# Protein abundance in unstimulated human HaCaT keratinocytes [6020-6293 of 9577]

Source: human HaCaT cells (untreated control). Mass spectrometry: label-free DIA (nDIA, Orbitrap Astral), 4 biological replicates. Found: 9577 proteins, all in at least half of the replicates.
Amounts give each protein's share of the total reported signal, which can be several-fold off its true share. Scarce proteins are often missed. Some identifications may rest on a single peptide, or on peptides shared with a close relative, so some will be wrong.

* PDCD2 [Q16342]; 11 ppm
* MINDY3 [Q9H8M7]; 11 ppm
* TMEM181 [Q9P2C4]; 11 ppm
* ADGRG6 [Q86SQ4]; 11 ppm
* CMIP [Q8IY22]; 11 ppm
* BRMS1 [Q9HCU9]; 11 ppm
* DYNC2I2 [Q96EX3]; 11 ppm
* MICAL1 [Q8TDZ2]; 11 ppm
* ERF [P50548]; 11 ppm
* WDR91 [A4D1P6]; 11 ppm
* AMOTL1 [Q8IY63]; 11 ppm
* TRIM3 [O75382]; 11 ppm
* CAMKK1 [Q8N5S9]; 11 ppm
* AHR [P35869]; 11 ppm
* PPP2CB [P62714]; 11 ppm
* TIMP3 [P35625]; 11 ppm
* YAF2 [Q8IY57]; 11 ppm
* MTFR1L [Q9H019]; 11 ppm
* IFT52 [Q9Y366]; 11 ppm
* FBXL6 [Q8N531]; 11 ppm
* ELF2 [Q15723]; 11 ppm
* MAFF [Q9ULX9]; 11 ppm
* TRAPPC10 [P48553]; 11 ppm
* WDR54 [Q9H977]; 11 ppm
* C7orf25 [Q9BPX7]; 11 ppm
* DCUN1D3 [Q8IWE4]; 11 ppm
* CTNNAL1 [Q9UBT7]; 11 ppm
* PLPP6 [Q8IY26]; 11 ppm
* SERPINB3 [P29508]; 11 ppm
* FASTKD3 [Q14CZ7]; 11 ppm
* RFX5 [P48382]; 11 ppm
* LIMD1 [Q9UGP4]; 11 ppm
* OPLAH [O14841]; 11 ppm
* CHPF2 [Q9P2E5]; 11 ppm
* CEP41 [Q9BYV8]; 11 ppm
* STAT5B [P51692]; 11 ppm
* SH3YL1 [Q96HL8]; 11 ppm
* MFSD6 [Q6ZSS7]; 11 ppm
* TRIM38 [O00635]; 11 ppm
* DDX59 [Q5T1V6]; 11 ppm
* ZYG11B [Q9C0D3]; 11 ppm
* SENP8 [Q96LD8]; 11 ppm
* USP25 [Q9UHP3]; 11 ppm
* GCC2 [Q8IWJ2]; 11 ppm
* SMG9 [Q9H0W8]; 10 ppm
* NR2F6 [P10588]; 10 ppm
* SDR39U1 [Q9NRG7]; 10 ppm
* DMD [P11532]; 10 ppm
* ATG13 [O75143]; 10 ppm
* POLG [P54098]; 10 ppm
* HMSD [A8MTL9]; 10 ppm
* TMEM135 [Q86UB9]; 10 ppm
* TAF10 [Q12962]; 10 ppm
* DAP [P51397]; 10 ppm
* NRBF2 [Q96F24]; 10 ppm
* CASZ1 [Q86V15]; 10 ppm
* COQ3 [Q9NZJ6]; 10 ppm
* POLE2 [P56282]; 10 ppm
* CEBPZOS [A8MTT3]; 10 ppm
* NKAP [Q8N5F7]; 10 ppm
* DCP1A [Q9NPI6]; 10 ppm
* USP13 [Q92995]; 10 ppm
* DHDDS [Q86SQ9]; 10 ppm
* TRIM72 [Q6ZMU5]; 10 ppm
* MIS18A [Q9NYP9]; 10 ppm
* UBTD2 [Q8WUN7]; 10 ppm
* MYO19 [Q96H55]; 10 ppm
* UQCC5 [Q8WVI0]; 10 ppm
* ESRRA [P11474]; 10 ppm
* LIG4 [P49917]; 10 ppm
* TMEM40 [Q8WWA1]; 10 ppm
* COX11 [Q9Y6N1]; 10 ppm
* AVEN [Q9NQS1]; 10 ppm
* AP5S1 [Q9NUS5]; 10 ppm
* SELENON [Q9NZV5]; 10 ppm
* RAD51AP1 [Q96B01]; 10 ppm
* PRPF18 [Q99633]; 10 ppm
* CMTR2 [Q8IYT2]; 10 ppm
* THEM4 [Q5T1C6]; 10 ppm
* PHYH [O14832]; 10 ppm
* FKBPL [Q9UIM3]; 10 ppm
* TRIM24 [O15164]; 10 ppm
* DAXX [Q9UER7]; 10 ppm
* HOXC13 [P31276]; 10 ppm
* PTCD1 [O75127]; 10 ppm
* CCDC117 [Q8IWD4]; 10 ppm
* DHX34 [Q14147]; 10 ppm
* STAMBPL1 [Q96FJ0]; 10 ppm
* PRTFDC1 [Q9NRG1]; 10 ppm
* BSCL2 [Q96G97]; 10 ppm
* RNF169 [Q8NCN4]; 10 ppm
* TRIM5 [Q9C035]; 10 ppm
* RPL26L1 [Q9UNX3]; 10 ppm
* TMCC2 [O75069]; 10 ppm
* SH3BP5L [Q7L8J4]; 10 ppm
* MTMR12 [Q9C0I1]; 10 ppm
* KRT81 [Q14533]; 10 ppm
* CERCAM [Q5T4B2]; 10 ppm
* CMTM4 [Q8IZR5]; 10 ppm
* COL4A2 [P08572]; 10 ppm
* NUDT8 [Q8WV74]; 10 ppm
* KAT5 [Q92993]; 10 ppm
* AMBRA1 [Q9C0C7]; 10 ppm
* EFCAB14 [O75071]; 10 ppm
* ATN1 [P54259]; 10 ppm
* UBIAD1 [Q9Y5Z9]; 10 ppm
* ATP9A [O75110]; 10 ppm
* TRMU [O75648]; 10 ppm
* ATP5IF1 [Q9UII2]; 10 ppm
* RBKS [Q9H477]; 10 ppm
* DHRSX [Q8N5I4]; 10 ppm
* KMT2D [O14686]; 10 ppm
* PNISR [Q8TF01]; 10 ppm
* PPP1R12C [Q9BZL4]; 10 ppm
* PLEKHA6 [Q9Y2H5]; 10 ppm
* DNAH5 [Q8TE73]; 10 ppm
* IGSF8 [Q969P0]; 10 ppm
* TRIM27 [P14373]; 10 ppm
* C15orf40 [Q8WUR7]; 10 ppm
* BLTP2 [Q14667]; 10 ppm
* ACTR6 [Q9GZN1]; 10 ppm
* RUSC1 [Q9BVN2]; 10 ppm
* IFIH1 [Q9BYX4]; 10 ppm
* ARMH3 [Q5T2E6]; 10 ppm
* SPICE1 [Q8N0Z3]; 10 ppm
* RASGRF2 [O14827]; 10 ppm
* ADCK5 [Q3MIX3]; 10 ppm
* ROMO1 [P60602]; 10 ppm
* SPRR3 [Q9UBC9]; 10 ppm
* TREX1 [Q9NSU2]; 10 ppm
* TLK2 [Q86UE8]; 10 ppm
* PXDC1 [Q5TGL8]; 10 ppm
* PACS2 [Q86VP3]; 10 ppm
* OSTM1 [Q86WC4]; 10 ppm
* BET1 [O15155]; 10 ppm
* TTC5 [Q8N0Z6]; 10 ppm
* TNIK [Q9UKE5]; 10 ppm
* RAD51 [Q06609]; 10 ppm
* FEZ2 [Q9UHY8]; 10 ppm
* GPAM [Q9HCL2]; 10 ppm
* HIP1 [O00291]; 10 ppm
* CMTM3 [Q96MX0]; 10 ppm
* CCDC59 [Q9P031]; 10 ppm
* CYP4F3 [Q08477]; 10 ppm
* RNF5 [Q99942]; 10 ppm
* INTS15 [Q96N11]; 10 ppm
* PIBF1 [Q8WXW3]; 10 ppm
* KBTBD4 [Q9NVX7]; 10 ppm
* TRAPPC11 [Q7Z392]; 10 ppm
* STARD3NL [O95772]; 10 ppm
* FPGT [O14772]; 10 ppm
* RAB5IF [Q9BUV8]; 10 ppm
* CCNY [Q8ND76]; 10 ppm
* LRATD2 [Q96KN1]; 10 ppm
* ESS2 [Q96DF8]; 10 ppm
* MRGBP [Q9NV56]; 10 ppm
* UCK1 [Q9HA47]; 10 ppm
* ETV6 [P41212]; 10 ppm
* CUEDC2 [Q9H467]; 10 ppm
* RNF220 [Q5VTB9]; 10 ppm
* TAF9B [Q9HBM6]; 10 ppm
* AGPAT1 [Q99943]; 10 ppm
* MANBAL [Q9NQG1]; 9.9 ppm
* HMGN2 [P05204]; 9.9 ppm
* LENG1 [Q96BZ8]; 9.9 ppm
* CCDC186 [Q7Z3E2]; 9.9 ppm
* ANAPC10 [Q9UM13]; 9.9 ppm
* TTC13 [Q8NBP0]; 9.9 ppm
* ANO1 [Q5XXA6]; 9.9 ppm
* PIKFYVE [Q9Y2I7]; 9.9 ppm
* GEN1 [Q17RS7]; 9.9 ppm
* DGKZ [Q13574]; 9.9 ppm
* GPAT4 [Q86UL3]; 9.9 ppm
* PPM1L [Q5SGD2]; 9.9 ppm
* ACYP2 [P14621]; 9.9 ppm
* CRIPT [Q9P021]; 9.9 ppm
* FRRS1 [Q6ZNA5]; 9.9 ppm
* BORCS7 [Q96B45]; 9.9 ppm
* FABP4 [P15090]; 9.9 ppm
* PRMT6 [Q96LA8]; 9.9 ppm
* CNNM3 [Q8NE01]; 9.9 ppm
* CYP2R1 [Q6VVX0]; 9.9 ppm
* ZNF668 [Q96K58]; 9.9 ppm
* NUMBL [Q9Y6R0]; 9.9 ppm
* AMZ2 [Q86W34]; 9.9 ppm
* AURKA [O14965]; 9.9 ppm
* WDR45 [Q9Y484]; 9.8 ppm
* SKA3 [Q8IX90]; 9.8 ppm
* TTN [Q8WZ42]; 9.8 ppm
* SMDT1 [Q9H4I9]; 9.8 ppm
* LDHAL6A [Q6ZMR3]; 9.8 ppm
* TUT4 [Q5TAX3]; 9.8 ppm
* CNOT4 [O95628]; 9.8 ppm
* SMAD5 [Q99717]; 9.8 ppm
* RASA4B [C9J798]; 9.8 ppm
* LRIF1 [Q5T3J3]; 9.8 ppm
* EIF4ENIF1 [Q9NRA8]; 9.8 ppm
* DPH2 [Q9BQC3]; 9.8 ppm
* LRCH1 [Q9Y2L9]; 9.8 ppm
* CASP2 [P42575]; 9.8 ppm
* MED21 [Q13503]; 9.8 ppm
* YBEY [P58557]; 9.8 ppm
* OGFOD2 [Q6N063]; 9.7 ppm
* RB1CC1 [Q8TDY2]; 9.7 ppm
* ZNF292 [O60281]; 9.7 ppm
* MSRB2 [Q9Y3D2]; 9.7 ppm
* HEATR5A [Q86XA9]; 9.7 ppm
* ECE1 [P42892]; 9.7 ppm
* POT1 [Q9NUX5]; 9.7 ppm
* CCDC71L [Q8N9Z2]; 9.7 ppm
* KCT2 [Q8NC54]; 9.7 ppm
* HAUS5 [O94927]; 9.7 ppm
* METTL2B [Q6P1Q9]; 9.7 ppm
* PSEN1 [P49768]; 9.7 ppm
* TMCC3 [Q9ULS5]; 9.7 ppm
* TDRKH [Q9Y2W6]; 9.7 ppm
* TMEM160 [Q9NX00]; 9.7 ppm
* MIB1 [Q86YT6]; 9.7 ppm
* HSP90AB4P [Q58FF6]; 9.7 ppm
* SOCS6 [O14544]; 9.7 ppm
* MCUB [Q9NWR8]; 9.7 ppm
* CENPU [Q71F23]; 9.7 ppm
* ZCCHC4 [Q9H5U6]; 9.7 ppm
* ATRN [O75882]; 9.7 ppm
* ZNF660 [Q6AZW8]; 9.7 ppm
* YEATS2 [Q9ULM3]; 9.6 ppm
* B4GAT1 [O43505]; 9.6 ppm
* TK2 [O00142]; 9.6 ppm
* NSD2 [O96028]; 9.6 ppm
* PYROXD1 [Q8WU10]; 9.6 ppm
* DNAH9 [Q9NYC9]; 9.6 ppm
* FBXL12 [Q9NXK8]; 9.6 ppm
* AGAP1 [Q9UPQ3]; 9.6 ppm
* USP36 [Q9P275]; 9.6 ppm
* CLDN8 [P56748]; 9.6 ppm
* LYRM2 [Q9NU23]; 9.6 ppm
* THTPA [Q9BU02]; 9.6 ppm
* USP32 [Q8NFA0]; 9.6 ppm
* MPLKIP [Q8TAP9]; 9.6 ppm
* SLC15A4 [Q8N697]; 9.6 ppm
* FHIP1B [Q8N612]; 9.6 ppm
* MTMR9 [Q96QG7]; 9.6 ppm
* FNDC3B [Q53EP0]; 9.6 ppm
* FZD6 [O60353]; 9.6 ppm
* RNF170 [Q96K19]; 9.6 ppm
* KHDRBS3 [O75525]; 9.6 ppm
* CPA6 [Q8N4T0]; 9.6 ppm
* NOS1 [P29475]; 9.5 ppm
* GRAMD4 [Q6IC98]; 9.5 ppm
* HEMK2 [Q9Y5N5]; 9.5 ppm
* MYO18B [Q8IUG5]; 9.5 ppm
* KRIT1 [O00522]; 9.5 ppm
* DDHD2 [O94830]; 9.5 ppm
* PALM [O75781]; 9.5 ppm
* NFIX [Q14938]; 9.5 ppm
* COL7A1 [Q02388]; 9.5 ppm
* NISCH [Q9Y2I1]; 9.5 ppm
* RIPK4 [P57078]; 9.5 ppm
* CHEK1 [O14757]; 9.5 ppm
* RBIS [Q8N0T1]; 9.5 ppm
* RECQL4 [O94761]; 9.5 ppm
* UBL3 [O95164]; 9.5 ppm
* ELMO2 [Q96JJ3]; 9.5 ppm
* TYSND1 [Q2T9J0]; 9.5 ppm
* TSC1 [Q92574]; 9.5 ppm
* HSPG2 [P98160]; 9.5 ppm
* PPM1H [Q9ULR3]; 9.5 ppm
* RAPGEF1 [Q13905]; 9.4 ppm
* NSMAF [Q92636]; 9.4 ppm
* MFSD5 [Q6N075]; 9.4 ppm
* GALNT5 [Q7Z7M9]; 9.4 ppm
* CAMLG [P49069]; 9.4 ppm
* TYW5 [A2RUC4]; 9.4 ppm
* SIAE [Q9HAT2]; 9.4 ppm